Chlamydomonas reinhardtii CHLRE_02g143650v5 – Uncharacterized protein

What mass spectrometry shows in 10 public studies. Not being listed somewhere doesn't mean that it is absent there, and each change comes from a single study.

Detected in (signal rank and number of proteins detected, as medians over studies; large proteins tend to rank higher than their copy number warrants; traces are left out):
cultured cells: #1300 of 2900 (10 studies, middle half 1100 to 1700)

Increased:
very low CO2 (24 h) vs high CO2, in wild type — Chlamydomonas reinhardtii CC-4349 cells grown photoautotrophically — 2.1-fold (n=6)
very low CO2 (24 h) vs high CO2, in CP12 deletion mutant — Chlamydomonas reinhardtii CC-4349 cells grown photoautotrophically — 2.2-fold (n=6)